## SURF4, Surfeit locus protein 4 in Homo sapiens (entries 1 to 240 of 961)

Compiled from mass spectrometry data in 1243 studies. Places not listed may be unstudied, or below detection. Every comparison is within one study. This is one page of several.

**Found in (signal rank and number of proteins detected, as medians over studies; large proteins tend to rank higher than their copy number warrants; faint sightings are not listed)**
jejunal enterocytes — rank 74 of 6200 (1 study)
NCI-H660 cells — rank 140 of 9500 (1 study)
iPSC-derived endothelial cells — rank 130 of 6700 (1 study)
patient-derived tumoroids — rank 140 of 6600 (1 study)
jejunal mucosa — rank 150 of 6400 (1 study)
intestinal organoid monolayers (Homo sapiens with microbial community) — rank 160 of 6300 (1 study)
RH36 cells — rank 130 of 4300 (1 study)
bile duct — rank 150 of 4600 (1 study)
cardiac endothelial cells — rank 220 of 8400 (1 study)
blood outgrowth endothelial cells — rank 250 of 8300 (1 study)
jejunal enteroids — rank 230 of 6700 (1 study)
liver endothelial cells — rank 270 of 8400 (1 study)
induced hepatocytes — rank 240 of 5900 (1 study)
cultured adipocytes — rank 260 of 6000 (1 study)
kidney endothelial cells — rank 310 of 8500 (1 study)
brain endothelial cells — rank 320 of 8500 (1 study)
lung endothelial cells — rank 340 of 8500 (1 study)
cytotrophoblast progenitor cells — rank 200 of 2900 (1 study)
CD8+ T cell clones — rank 210 of 2800 (1 study)
iPSC-derived astrocytes — rank 330 of 6800 (4 studies, 130 to 980)
QBI-293 cells — rank 340 of 7000 (1 study)
HSMM-C3 cells — rank 290 of 4100 (1 study)
amniotic fluid cells — rank 230 of 2700 (1 study)
IMR-90 cells — rank 390 of 7500 (1 study)
MFM223 and MDA-MB-231 cells — rank 380 of 6900 (1 study)
skin tumor — rank 370 of 6500 (1 study)
SK-MEL-2 cells — rank 370 of 6600 (1 study)
intestinal epithelial cell monolayers — rank 340 of 5500 (1 study)
hepatic stellate cells — rank 370 of 6400 (1 study)
KM12SM cells — rank 380 of 6700 (1 study)
cultured cancer cells — rank 430 of 8300 (1 study)
bone marrow mesenchymal stromal cells — rank 340 of 4800 (2 studies, 120 to 560)
KM12C cells — rank 420 of 6800 (1 study)
BE(2)-C cells — rank 440 of 7400 (1 study)
articular chondrocytes — rank 320 of 4000 (2 studies, 300 to 350)
endothelial colony forming cells — rank 470 of 8300 (1 study)
LPS141 cells — rank 420 of 6600 (1 study)
BEAS-2B cells — rank 380 of 5100 (2 studies, 290 to 470)
thoracic aorta — rank 460 of 6800 (1 study)
osteoblasts — rank 470 of 7100 (1 study)
cardiac microtissue — rank 320 of 3300 (1 study)
neural stem cells — rank 510 of 8400 (2 studies, 470 to 550)
bone marrow stromal stem cells — rank 340 of 3700 (1 study)
prostate cancer cells — rank 540 of 8400 (2 studies, 520 to 550)
LS174T cells — rank 460 of 6000 (1 study)
exocrine pancreas — rank 460 of 5800 (2 studies, 360 to 550)
AC16 cells — rank 480 of 6500 (2 studies, 350 to 620)
HFF-1 cells (Homo sapiens with Human betaherpesvirus 5) — rank 440 of 5100 (1 study)
Huh7 cells (Homo sapiens with Dengue virus) — rank 260 of 1800 (1 study)
craniopharyngioma — rank 370 of 3600 (1 study)
hepatocyte-like cells — rank 350 of 3300 (1 study)
SCC-25 cells — rank 350 of 3300 (1 study)
gingival fibroblasts (Homo sapiens with Human alphaherpesvirus 1) — rank 450 of 5200 (1 study)
OV231 cells — rank 530 of 7200 (1 study)
C3A cells — rank 370 of 3400 (1 study)
HepAD38 cells — rank 430 of 4400 (1 study)
hepatic progenitor cells — rank 380 of 3400 (1 study)
PSN1 cells — rank 620 of 8900 (1 study)
NCI-H929 cells — rank 610 of 8500 (1 study)
HCT-15 cells — rank 490 of 5400 (1 study)
HepG2 cells — rank 530 of 5700 (22 studies, middle half 260 to 1000)
synovial fibroblasts — rank 540 of 6000 (1 study)
NCI-H292 cells — rank 320 of 2000 (1 study)
pancreatic cancer cells — rank 560 of 6300 (3 studies, 550 to 1200)
DU145 cells — rank 570 of 6200 (2 studies, 480 to 670)
Huh7 cells — rank 610 of 7000 (12 studies, middle half 390 to 1400)
MEG-01 cells — rank 630 of 7300 (2 studies, 400 to 850)
placenta barrier model — rank 620 of 7000 (1 study)
trophectoderm-like cells — rank 700 of 8600 (1 study)
pluripotent stem cells — rank 560 of 5600 (1 study)
colon goblet cells — rank 620 of 6800 (1 study)
adipose-derived stem cells — rank 420 of 3100 (1 study)
amnion — rank 350 of 2100 (1 study)
metastatic pancreatic ductal adenocarcinoma tumor — rank 640 of 7000 (1 study)
anterior lens capsule — rank 580 of 5500 (1 study)
endometrial stromal cells — rank 280 of 1300 (1 study)
cardiac fibroblasts — rank 450 of 3200 (2 studies, 360 to 530)
glioma stem cells — rank 670 of 7000 (3 studies, 310 to 3900)
adipocytes — rank 490 of 3700 (2 studies, 390 to 590)
LX-2 cells — rank 690 of 7300 (2 studies, 490 to 890)
UMRC-2 cells — rank 400 of 2400 (1 study)
valve interstitial cells — rank 710 of 7600 (1 study)
Huh7 cells (Homo sapiens with Zika virus) — rank 350 of 1800 (1 study)
DAOY cells — rank 640 of 5900 (2 studies, 270 to 1000)
HEK293A cells — rank 550 of 4400 (1 study)
lung adenocarcinoma cells — rank 710 of 7100 (2 studies, 500 to 910)
iPSC-derived midbrain progenitor cells — rank 680 of 6700 (1 study)
Huh7 cells (Homo sapiens with Poliovirus) — rank 360 of 1800 (1 study)
enteroids — rank 670 of 6300 (1 study)
subcutaneous adipose tissue — rank 530 of 3900 (3 studies, 380 to 1200)
RD cells — rank 750 of 7700 (2 studies, 420 to 1100)
CuFi-5 cells — rank 520 of 3700 (1 study)
peripheral blood AML blasts — rank 630 of 5500 (1 study)
iPSC-derived cardiomyocyte differentiation culture — rank 570 of 4400 (1 study)
bone marrow mesenchymal progenitor cells — rank 500 of 3500 (1 study)
Merkel cell carcinoma xenograft tumor (Homo sapiens with Mus musculus) — rank 890 of 11000 (1 study)
HFF cells infected with parasites (Toxoplasma gondii with Homo sapiens) — rank 550 of 4000 (1 study)
aortic endothelial cells — rank 690 of 6100 (2 studies, 340 to 1000)
OV81.2 cells — rank 740 of 7200 (1 study)
OPM-2 cells — rank 800 of 8100 (1 study)
myotubes — rank 540 of 3700 (2 studies, 360 to 720)
SNU-387 cells — rank 710 of 6300 (2 studies, 690 to 730)
prostate cancer organoids — rank 760 of 7100 (1 study)
low-density neutrophils — rank 520 of 3200 (1 study)
primary hepatocytes — rank 640 of 4900 (3 studies, 350 to 1100)
olfactory neuroepithelial cells — rank 500 of 2900 (1 study)
H441 cells — rank 800 of 7600 (3 studies, 720 to 1100)
olfactory mucosa — rank 540 of 3300 (1 study)
duodenum — rank 360 of 1500 (1 study)
liver metastasis — rank 790 of 7000 (1 study)
LP-1 cells — rank 860 of 8100 (1 study)
iPSC-derived dopaminergic neurons — rank 890 of 8800 (1 study)
Huh-7 Lunet cells — rank 500 of 2700 (1 study)
transplanted colon organoids — rank 660 of 4700 (1 study)
peripheral blood leukemia cells — rank 720 of 5600 (3 studies, 660 to 900)
skin organoid epidermis — rank 810 of 7100 (1 study)
blood — rank 560 of 3400 (1 study)
OVCAR-3 cells — rank 830 of 7300 (3 studies, 380 to 1200)
HBLAK cells — rank 480 of 2400 (1 study)
prostate — rank 670 of 4700 (2 studies, 420 to 930)
medulloblastoma tumor — rank 900 of 8300 (1 study)
LNCaP cells — rank 770 of 6000 (7 studies, 320 to 1400)
LGG275 astrocytoma cells — rank 730 of 5300 (1 study)
BLM cells — rank 880 of 7700 (1 study)
keratinocytes — rank 640 of 4100 (6 studies, 400 to 2200)
HMy2.C1R cells — rank 890 of 7700 (1 study)
dermal fibroblasts — rank 740 of 5300 (10 studies, middle half 340 to 1600)
RERF-LC-KJ cells — rank 580 of 3300 (1 study)
hESC-derived organoids — rank 860 of 7200 (1 study)
lung microvascular endothelial cells — rank 700 of 4600 (1 study)
ovarian tumor — rank 890 of 7300 (3 studies, 610 to 2100)
gastric cancer cell lines — rank 910 of 7500 (1 study)
ovary — rank 630 of 3600 (2 studies, 620 to 640)
umbilical vein endothelial cells — rank 770 of 5400 (5 studies, 460 to 820)
KURAMOCHI cells — rank 760 of 5100 (1 study)
iPSC-derived neurons — rank 880 of 6900 (5 studies, 630 to 1200)
bone marrow mesenchymal stem cells — rank 790 of 5500 (2 studies, 460 to 1100)
hepatocytes — rank 640 of 3500 (7 studies, 320 to 1500)
SK-MEL-147 cells — rank 960 of 8000 (1 study)
HT-29 cells — rank 990 of 8300 (4 studies, 190 to 1000)
NUGC-4 cells — rank 520 of 2300 (1 study)
skeletal muscle myotubes — rank 630 of 3400 (2 studies, 360 to 910)
osteosarcoma cells — rank 920 of 7100 (1 study)
HFE145 cells — rank 530 of 2400 (1 study)
D283 Med cells — rank 1100 of 9600 (1 study)
HEL cells — rank 820 of 5500 (1 study)
Caco-2 cells — rank 740 of 4500 (7 studies, 310 to 4100)
HEK293T cells (Homo sapiens with Severe acute respiratory syndrome coronavirus 2) — rank 800 of 5200 (1 study)
hepatocyte spheroids — rank 630 of 3200 (3 studies, 320 to 640)
MV4-11 cells — rank 890 of 6300 (6 studies, 280 to 1600)
WPMY-1 cells — rank 620 of 3100 (1 study)
OE19 cells — rank 640 of 3200 (1 study)
glioblastoma stem cells — rank 620 of 2900 (2 studies, 280 to 950)
SW620 cells — rank 940 of 6800 (3 studies, 470 to 2900)
HCC1937 cells — rank 730 of 4100 (1 study)
2-cell embryo — rank 890 of 6100 (1 study)
HUVEC — rank 910 of 6300 (6 studies, 270 to 1800)
SW480 cells — rank 960 of 6900 (5 studies, 460 to 2200)
HepaRG cells — rank 540 of 2200 (3 studies, 510 to 920)
iPSC-derived microglia — rank 940 of 6500 (3 studies, 920 to 3900)
SW1463 cells — rank 1100 of 8600 (1 study)
Huh1 cells — rank 900 of 5900 (2 studies, 730 to 1100)
dermal lymphatic endothelial cells — rank 800 of 4600 (1 study)
KGN cells — rank 750 of 4100 (3 studies, 500 to 1300)
aortic valve — rank 730 of 3800 (1 study)
RPE1 cells — rank 730 of 3800 (4 studies, 130 to 2600)
CD8+ CAR-T cells — rank 950 of 6400 (1 study)
liver sinusoidal endothelial cells — rank 980 of 6800 (1 study)
WI-38 cells — rank 600 of 2500 (1 study)
HFF-1 cells — rank 820 of 4700 (4 studies, 520 to 1000)
epithelial cells — rank 640 of 2900 (1 study)
intermediate monocytes — rank 780 of 4100 (1 study)
SK-HEP-1 cells — rank 730 of 3600 (1 study)
MNT-1 cells — rank 920 of 5800 (2 studies, 880 to 970)
H460 cells — rank 840 of 4800 (2 studies, 650 to 1000)
H1299 cells — rank 1000 of 7300 (3 studies, 580 to 1500)
iPSC-derived macrophages — rank 820 of 4500 (4 studies, 770 to 1600)
HT-1080 cells — rank 870 of 5000 (5 studies, 500 to 3800)
ERα-CALUX cells — rank 840 of 4700 (1 study)
SKOV3-IP1 cells — rank 980 of 6300 (1 study)
stem cell-derived islets — rank 840 of 4700 (1 study)
colorectal tumor — rank 880 of 5100 (4 studies, 740 to 1700)
trophectoderm stem cells — rank 680 of 3000 (1 study)
A375R cells — rank 930 of 5600 (1 study)
cholangiocytes — rank 1100 of 7500 (1 study)
NCI-H2030 cells — rank 940 of 5600 (2 studies, 880 to 1000)
head and neck squamous cell carcinoma tumor — rank 1200 of 9200 (1 study)
NCI-H1650 cells — rank 730 of 3300 (1 study)
low-grade serous ovarian cancer cells — rank 730 of 3400 (1 study)
lentoid bodies — rank 1200 of 8700 (1 study)
temporal cortex — rank 930 of 5300 (1 study)
monocyte-derived macrophages — rank 900 of 5000 (8 studies, middle half 760 to 1100)
right atrial appendage — rank 800 of 3900 (1 study)
paraganglioma — rank 750 of 3500 (1 study)
NCH82 cells — rank 650 of 2600 (1 study)
fibroblasts — rank 1000 of 6000 (4 studies, 230 to 2600)
monocytes (Homo sapiens with Zika virus) — rank 690 of 2800 (1 study)
ES-2 cells — rank 910 of 4800 (1 study)
iPSC-derived cardiomyocytes — rank 750 of 3300 (7 studies, 560 to 2100)
brain organoids (Homo sapiens with Oropouche virus) — rank 950 of 5200 (1 study)
cerebral thrombus — rank 300 of 530 (1 study)
Caki-1 cells — rank 550 of 1700 (2 studies, 540 to 560)
MM6 cells — rank 1000 of 5900 (1 study)
T cells — rank 830 of 3900 (6 studies, 520 to 1200)
NCI-H1975 cells — rank 990 of 5500 (2 studies, 850 to 1100)
giant cell tumor of bone cells — rank 1100 of 7000 (1 study)
NT2 cells — rank 1100 of 6100 (2 studies, 1000 to 1100)
SK-MEL-28 cells — rank 1100 of 7000 (2 studies, 520 to 1700)
HL-60 cells — rank 990 of 5400 (5 studies, 760 to 1200)
pancreas — rank 910 of 4500 (5 studies, 570 to 2000)
AMO-1 cells — rank 980 of 5300 (1 study)
NUGC cells — rank 640 of 2200 (1 study)
PEO1 cells — rank 1100 of 6300 (1 study)
medulloblastoma — rank 1200 of 7700 (2 studies, 870 to 1500)
MKL-1 cells (Homo sapiens with Merkel cell polyomavirus) — rank 860 of 3900 (1 study)
Ewing sarcoma xenograft tumors (Homo sapiens with Mus musculus) — rank 1000 of 5600 (1 study)
PC-3 cells — rank 1000 of 5800 (10 studies, middle half 630 to 1600)
RT-112 cells — rank 700 of 2600 (1 study)
liver spheroids — rank 840 of 3700 (2 studies, 750 to 930)
dermis — rank 690 of 2500 (2 studies, 450 to 930)
A549-ACE2 cells (Homo sapiens with Severe acute respiratory syndrome-related coronavirus) — rank 1000 of 5700 (1 study)
pancreatic islets — rank 950 of 4700 (3 studies, 310 to 2800)
patient-derived glioblastoma cells — rank 880 of 4100 (1 study)
glioblastoma cells — rank 1100 of 6400 (5 studies, 960 to 3000)
Mono-Mac-6 cells — rank 1100 of 6000 (1 study)
foreskin fibroblasts — rank 760 of 3000 (3 studies, 480 to 3800)
MOLM-13 cells — rank 1200 of 7600 (2 studies, 850 to 1600)
OVCAR-8 cells — rank 910 of 4100 (2 studies, 690 to 1100)
adrenal medulla — rank 690 of 2400 (1 study)
HEK293 Flp-In cells — rank 1300 of 8400 (1 study)
lung — rank 1000 of 5300 (6 studies, 580 to 2000)
A431 cells — rank 1100 of 6200 (4 studies, 690 to 3600)
AML blasts — rank 1100 of 5800 (2 studies, 870 to 1300)
skin fibroblasts — rank 940 of 4400 (7 studies, 260 to 3100)
bladder cancer cell lines — rank 990 of 4900 (1 study)
SW1710 cells — rank 720 of 2500 (1 study)
HEK293 cells — rank 1100 of 6000 (47 studies, middle half 680 to 1700)
MCF-7 cells — rank 970 of 4600 (30 studies, middle half 620 to 1500)
MKN45 cells — rank 700 of 2400 (1 study)
differentiated neural progenitor cells — rank 1100 of 5900 (1 study)